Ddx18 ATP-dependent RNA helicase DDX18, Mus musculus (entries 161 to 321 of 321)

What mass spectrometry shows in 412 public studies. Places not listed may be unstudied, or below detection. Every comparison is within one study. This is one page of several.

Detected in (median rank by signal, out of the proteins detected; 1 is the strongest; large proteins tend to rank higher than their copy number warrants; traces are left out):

  cerebral cortex  no. 2900 of 6600 (3 studies, 1400 to 5400)
  preosteoclasts  no. 2700 of 5600 (1 study)
  cultured microglia  no. 3100 of 7000 (1 study)
  alveolar macrophages  no. 2400 of 4000 (1 study)
  peritoneal macrophages  no. 3100 of 6800 (1 study)
  3T3-L1 adipocytes  no. 2000 of 3000 (1 study)
  inhibitory forebrain neurons  no. 2300 of 3800 (1 study)
  reprogrammed hepatocytes  no. 2300 of 3800 (1 study)
  gastric epithelial cells  no. 2500 of 4400 (1 study)
  Paneth cells  no. 2600 of 4600 (1 study)
  podocytes  no. 2900 of 5500 (2 studies, 1900 to 3800)
  glomerulus  no. 3100 of 6200 (4 studies, 2800 to 3600)
  back skin  no. 2400 of 3600 (1 study)
  cortical GFP-negative cells  no. 2700 of 4700 (1 study)
  round spermatids  no. 3100 of 6100 (2 studies, 2700 to 3600)
  bone marrow monocytes  no. 2600 of 4100 (1 study)
  bone marrow  no. 3200 of 6200 (3 studies, 1500 to 3200)
  ileum  no. 3200 of 6100 (1 study)
  Paneth cells (Mus musculus with Salmonella enterica)  no. 2800 of 4600 (1 study)
  cardiomyocytes  no. 3200 of 5800 (2 studies, 3100 to 3300)
  brain endothelial cells  no. 3200 of 5500 (3 studies, 1800 to 3400)
  liver endothelial cells  no. 2800 of 4100 (1 study)
  lung  no. 3500 of 6600 (11 studies, middle half 3200 to 3900)
  heart  no. 3400 of 5700 (4 studies, 2300 to 4400)
  liver  no. 3400 of 5800 (35 studies, middle half 2700 to 3800)
  stomach  no. 4000 of 7700 (3 studies, 3700 to 4200)
  brown adipose tissue  no. 3100 of 4700 (1 study)
  small intestine  no. 3600 of 6000 (2 studies, 3100 to 4200)
  liver sinusoidal endothelial cells  no. 3800 of 6500 (1 study)
  retina  no. 3600 of 5900 (6 studies, 2400 to 4500)
  distal colon  no. 3600 of 6000 (1 study)
  cerebellum  no. 3500 of 5500 (1 study)
  large intestine  no. 4000 of 7300 (1 study)
  proximal colon  no. 3700 of 5900 (1 study)
  kidney  no. 4000 of 6800 (7 studies, 1500 to 5400)
  dorsal root ganglion  no. 4500 of 8800 (2 studies, 4500 to 4600)
  femur  no. 3800 of 6200 (1 study)
  forearm bone  no. 3900 of 6400 (1 study)
  pelvis  no. 3800 of 6100 (1 study)
  skin fibroblasts  no. 3600 of 5400 (1 study)
  diaphragm  no. 3900 of 6100 (1 study)
  intestine  no. 4600 of 8000 (1 study)
  thoracic aorta  no. 4700 of 7900 (1 study)
  embryonic cerebral cortex  no. 4200 of 6200 (2 studies, 3600 to 4700)
  hippocampal neurons  no. 4700 of 8000 (1 study)
  astrocytes  no. 4200 of 6100 (1 study)
  subcutaneous white adipose tissue  no. 4500 of 7100 (2 studies, 4200 to 4800)
  gonadal adipose tissue  no. 4400 of 6400 (1 study)
  mast cells  no. 4500 of 6600 (1 study)
  brain  no. 4900 of 7800 (5 studies, 4000 to 5300)
  kidney tubules  no. 4500 of 6600 (1 study)
  hippocampus  no. 5400 of 8400 (1 study)
  striatum  no. 5600 of 8800 (1 study)
  thalamus  no. 5900 of 8800 (1 study)
  primary neurons  no. 6000 of 9200 (1 study)

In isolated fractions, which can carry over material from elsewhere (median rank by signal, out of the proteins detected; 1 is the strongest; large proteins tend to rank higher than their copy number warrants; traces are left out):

  pluripotent stem cells, chromatin  no. 140 of 5600 (1 study)
  embryonic stem cells, mitotic chromosomes  no. 120 of 3100 (1 study)
  embryonic stem cells, nucleus  no. 140 of 4200 (3 studies, 140 to 220)
  embryonic stem cells, chromatin  no. 150 of 3400 (6 studies, 69 to 260)
  early differentiated embryonic stem cells, chromatin  no. 270 of 4200 (1 study)
  epiblast stem cells, chromatin  no. 270 of 4000 (1 study)
  leptotene/zygotene spermatocytes, chromatin  no. 230 of 1700 (1 study)
  embryonic stem cells, acid-extracted histones  no. 200 of 1200 (1 study)
  embryonic stem cells, nuclear extract  no. 400 of 3200 (2 studies, 220 to 570)
  C2C12 cells, nucleus  no. 530 of 5800 (1 study)
  forebrain excitatory neurons, nucleus  no. 350 of 2100 (1 study)
  liver, pericentric heterochromatin  no. 390 of 2100 (1 study)
  induced regulatory T cells, cell surface  no. 540 of 2400 (1 study)
  mesothelial cells, membranes  no. 1100 of 6000 (1 study)
  embryonic stem cells, cytosol  no. 900 of 3300 (1 study)
  hepatic stellate cells, membranes  no. 1000 of 3900 (1 study)
  small intestinal epithelial cells, membranes  no. 1300 of 6400 (1 study)
  stem cells, chromatin  no. 1200 of 4300 (1 study)
  pancreas, soluble fraction  no. 1200 of 4000 (1 study)
  bone marrow, membranes  no. 2400 of 8500 (1 study)

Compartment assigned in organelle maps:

  chromatin  kidney, liver
  nucleus  liver, RAW264.7 cells
  nucleus, non-chromatin  E14TG2a cells

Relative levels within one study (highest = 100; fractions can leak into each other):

  blastocyst 100, morula 49, 8-cell embryo 36, 4-cell embryo 13, down to late 1-cell embryo 1
  BV-2 cells 100, microglia 56, cultured microglia 17
  paw skin 100, dorsal root ganglion 37, sciatic nerve 30, dorsal spinal cord 25
  fractions of neural stem cells: nucleus 100, whole 26, cytosol 14
  fractions of 4T1 cells: small extracellular vesicles 100, blebbisomes 69, 2800 g pellet 54, large extracellular vesicles 54, down to motile vesicles 9

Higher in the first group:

  mouse oocytes and preimplantation embryos; 8-cell embryo vs 4-cell embryo: 2.9x (n=3)
  primary B cells from mouse lymph nodes, activated in culture; LPS + IL-4 stimulation vs naive: 3.4x (n=3)
  primary B cells from mouse lymph nodes; activated vs naive: 2.8x (n=3)
  CD19+ B cells sorted from lymph nodes of adult C57BL/6 mice; LPS and IL-4 (24 h) vs naive: 2.5x (n=3)
  splenic CD23+ B cells from mice, purified and stimulated in vitro; TLR9 ligand added vs none, in wild-type B cells stimulated with anti-IgM and anti-CD40: 1.6x (n=4)
  splenic CD23+ B cells from mice, purified and stimulated in vitro; TLR9 ligand added vs none, in Rock1 knockout B cells stimulated with anti-IgM and anti-CD40: 1.5x (n=4)
  B cells purified from lymph nodes of adult C57BL/6 mice; anti-CD40 + IL-4 (40 h) vs naive: 2x (n=3)
  B cells purified from lymph nodes of adult C57BL/6 mice; anti-IgM (40 h) vs naive: 1.8x (n=3)
  B cells purified from lymph nodes of adult C57BL/6 mice; anti-IgM + anti-CD40 (40 h) vs naive: 2.3x (n=3)
  B cells purified from lymph nodes of adult C57BL/6 mice; anti-IgM + anti-CD40 + IL-4 (40 h) vs naive: 2.4x (n=3)
  B cells purified from lymph nodes of adult C57BL/6 mice; anti-IgM + IL-4 (40 h) vs naive: 1.9x (n=3)
  blastocysts from C57BL/6J female x PWK/PhJ male mice, cultured in vitro from 8-cell embryos vs full-grown oocytes of C57BL/6J female mice; blastocyst vs full-grown oocyte: quantified only in Blastocyst (n=2)
  sorted CD45-intermediate B220-intermediate IgM-negative pro- and pre-B cell precursors from bone marrow of mice; leukemia with heterozygous mutant IL7R vs control pro/pre-B cells: 1.7x (n=3)
  sorted CD45-intermediate B220-intermediate IgM-negative pro- and pre-B cell precursors from bone marrow of mice; leukemia with homozygous mutant IL7R vs control pro/pre-B cells: 2x (n=3)
  primary CD4+ T cells from mice transduced with an empty vector; CD3/CD28 activation for 24 h vs non-stimulated, empty vector: 1.6x (n=4)
  primary CD4+ T cells from mice transduced with an empty vector; CD3/CD28 activation for 48 h vs non-stimulated, empty vector: 1.6x (n=4)
  activated CD8+ T cells from mice; NAE1 knockout vs wild type: 1.9x (n=4)
  CD8+ T cells from wild-type mice; CD3/CD28 stimulation for 48 h vs not stimulated, Foxk1 knockout: 1.9x (n=4)
  EpCAM+ colonic epithelial cells sorted from distal colon of C57BL/6 mice; wild-type C. rodentium-attached cells (6 dpi) vs uninfected: 1.7x (n=3)
  EpCAM+ colonic epithelial cells sorted from distal colon of C57BL/6 mice; CRM12 C. rodentium-attached cells (6 dpi) vs uninfected: 1.9x (n=3)
  mouse embryonic fibroblasts and early iPSC colonies during reprogramming with Yamanaka factors; CYLD-deficient vs wild-type, day 4 of reprogramming: 1.9x (n=3)
  mouse embryonic fibroblasts and early iPSC colonies during reprogramming with Yamanaka factors; day 3 vs day 0 of reprogramming, wild-type: 1.5x (n=3)
  mouse embryonic fibroblasts and early iPSC colonies during reprogramming with Yamanaka factors; day 3 vs day 0 of reprogramming, CYLD-deficient: 1.7x (n=3)
  immortalized mouse macrophages (wild type); LPS (24 h) vs untreated: 1.5x (n=3)
  immortalized mouse macrophages with CRISPR MARCKS knockout; LPS (24 h) vs untreated, in MARCKS knockout cells: 1.6x (n=3)
  intestinal epithelial cells isolated from the colon of mice; wild-type Citrobacter rodentium infection vs uninfected: 2.4x (n=2)
  kidney of adult male C57BL/6 mice; sepsis-associated acute kidney injury vs sepsis without kidney injury, both 24 h after LPS: 1.6x (n=6)
  Slc33a1 knockout KPK mouse lung cancer cells; Slc33a1 knockout with empty vector vs Slc33a1 cDNA add-back: 1.5x (n=3)
  mouse oocytes and preimplantation embryos; late 2-cell embryo vs late 1-cell embryo: 9.6x (n=3)
  liver of mice; liver-specific Lonp1 knockout vs wild type: 1.8x (n=3)
  liver of mice; partial hepatectomy vs control: 1.5x (n=7)
  mouse MBEC4 brain microvascular endothelial cells; low arginine vs normal arginine medium, both with DMSO: 1.9x (n=3)
  mouse MBEC4 brain microvascular endothelial cells; low arginine vs normal arginine medium, both with GCN2iB: 1.7x (n=3)
  naive CD4+ T cells purified from spleens of mice; 24 h activation with anti-CD3/CD28 vs resting, young mice: 2.1x (n=3)

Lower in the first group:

  membrane fraction of bone marrow cells from INR leukemic mice co-cultured with bone marrow endothelial cells; Compound 27 Elovl1 inhibitor (7 days) vs vehicle: 2.4x (n=3)
  EpCAM+ colonic epithelial cells sorted from distal colon of C57BL/6 mice; C. rodentium-attached vs non-attached cells, wild-type infection at 6 dpi: 2.1x (n=3)
  EpCAM+ colonic epithelial cells sorted from distal colon of C57BL/6 mice; C. rodentium-attached vs non-attached cells, CRM12 infection at 6 dpi: 1.5x (n=3)
  cultured dorsal root ganglion explants of adult wild-type mice; oxaliplatin (50 uM, 48 h) vs vehicle: 2x (n=4)
  cultured dorsal root ganglion explants of adult wild-type mice; oxaliplatin (25 uM, 48 h) vs vehicle: 1.8x (n=4)
  chromatin purified by SPACE from 46C mouse embryonic stem cells; 2i + LIF medium vs serum + LIF medium: 2.2x (n=2)
  neutrophils differentiated from mouse Hoxb8 cells for 4 days vs mouse Hoxb8 cell-derived progenitors, before differentiation; day 4 neutrophils vs day 0 progenitors, control cells: 4.2x (n=3)
  mini-gut organoids grown from mouse Lgr5+ intestinal stem cells in Matrigel; differentiated enterocyte-like state (Wnt inhibition with IWP-2) vs crypt-like state (Wnt stimulation with CHIR99021): 3.1x (n=3)
  mini-gut organoids grown in Matrigel from mouse Lgr5+ intestinal stem cells; differentiated (Wnt inhibition, IWP-2) vs crypt-like (Wnt stimulation, CHIR99021): 3.1x (n=3)
  quiescent primary lung fibroblasts from mice, grown to confluence in culture; 450 mOsm/l medium vs 350 mOsm/l control, both at 37 °C: 1.3x (n=2)
  mouse macrophages in culture; Neisseria OMVs (50 µg/mL, 24 h) vs PBS: 1.6x (n=3)
  macrophages differentiated in culture from mouse Hoxb8 progenitors with M-CSF; poly(I:C) (10 µg/ml, 24 h) vs untrained: 1.9x (n=4)
  cultured primary mouse mast cells; IL-4 vs untreated: 1.5x (n=4)
  cultured primary mouse mast cells; IgE and IL-4 vs untreated: 1.8x (n=4)
  mouse MH22a hepatoma cells; tirapazamine-resistant subline (kept in 5 µM tirapazamine) vs parental line: 1.4x (n=3)
  polysome fraction from neocortex of CD-1 mice; E17 vs E15.5: 1.7x (n=3)
  oocytes isolated from mouse ovaries; postnatal day 5 vs day 2: 2.9x (n=6)
  primary myoblasts isolated from mouse gastrocnemius muscle and expanded in culture; ERK inhibitor (24 h) vs DMSO: 2.1x (n=3)

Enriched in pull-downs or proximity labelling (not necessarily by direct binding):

  streptavidin pull-downs of BirA*-fusion proximity labeling in mouse embryonic fibroblasts (MEFs); BirA*-Roquin-1 pull-down vs BirA* alone: 12x (n=4)
  nuclear extracts of mouse embryonic stem cells incubated with beads; Klf2 pull-down vs control pull-down: 2.8x (n=2, technical repeats)
  streptavidin pull-downs of nuclear lysates from mouse embryonic stem cells expressing BASU-tagged constructs; TAF3 reader-BASU pull-down vs nuclear BASU alone: 5.7x (n=4)
  mitotic lysate pellet of metaphase-arrested mouse E14Tg2a embryonic stem cells; flow-sorted mitotic chromosomes vs mitotic lysate pellet: 4x (n=3)
  anti-TET1 ChIP-MS pull-downs from mouse embryonic stem cells grown in serum plus LIF; TET1 pull-down from wild-type cells vs Tet1 knockout cells: 2.8x (n=3)
  V5-tag immunoprecipitations of degron-tagged p53 from mouse TC-1 embryonic stem cells; p53 pull-down (doxorubicin-activated p53) vs mock pull-down after p53 degradation: 6x (n=3)
  anti-SNF2H pull-downs from mouse embryonic stem cells; SNF2H IP in wild-type cells vs mock IP in Snf2h knockout cells: 2.2x (n=3)
  streptavidin pull-downs from mouse embryonic stem cells; ADNP-Avi-3xFLAG pull-down vs untagged control: quantified only in ADNP bait (n=3)
  streptavidin pull-downs from mouse embryonic stem cells; ADNP2-Avi-3xFLAG pull-down vs untagged control: quantified only in ADNP2 bait (n=3)
  chromatin immunoprecipitates from formaldehyde-crosslinked lung of C57BL/6N mice; BMAL1 pull-down vs IgG control, ZT7: 4.4x (n=3)
  streptavidin pull-downs with biotinylated RNA oligonucleotides from lysate of mouse NSC-34 cells; Biotin-pd7SK pull-down vs scrambled Biotin-scr control: 3x (n=3)
  anti-FLAG pull-downs from nuclear extracts of mouse P19 cells expressing Trnp1; FLAG-Trnp1 pull-down vs untagged Trnp1 control: 2.1x (n=3)

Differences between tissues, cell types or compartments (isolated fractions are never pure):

  extracellular vesicles from mouse 4T1 breast cancer cells; MoVes vs small EVs: 10x lower (n=3)
  extracellular vesicles from mouse 4T1 breast cancer cells; MoVes vs large EVs: 6.9x lower (n=3)
  Mus musculus nuclear extract; kidney vs liver, ZT4: 2.4x lower (n=3)
  Mus musculus nuclear extract; lung vs liver, ZT7: 4.8x lower (n=3)
  mouse neural stem cells; nucleus vs whole cell input: 3.8x higher (n=4)
  mouse neural stem cells; nucleus vs cytosol: 6.8x higher (n=4)
  Mus musculus; pDC vs cDC1: 1.9x lower (n=4)
  Mus musculus; outer nuclear layer vs photoreceptor segments, in control mice: 4.9x higher (n=6)
  Mus musculus T-cell blasts; TIS vs parental cell lysate: 5.2x lower (n=3)
  Mus musculus T-cell blasts; exosomes vs parental cell lysate: 4x lower (n=3)
  Mus musculus T-cell blasts; TIS vs parental cell lysate: 3.9x lower (n=3)
  Mus musculus T-cell blasts; exosomes vs parental cell lysate: 3.9x lower (n=3)

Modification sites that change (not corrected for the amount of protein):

  S134 phosphorylation (Q8K363): mouse Ba/F3 pro-B cells expressing JAK2; JAK2 V617F vs wild-type JAK2, both untreated: quantified only in V617F untreated (n=4)
  T101 phosphorylation (Q8K363): mouse embryonic stem cells grown in SILAC medium; etoposide (0.5 µM, 4 h) vs untreated: 1.9x lower (n=2)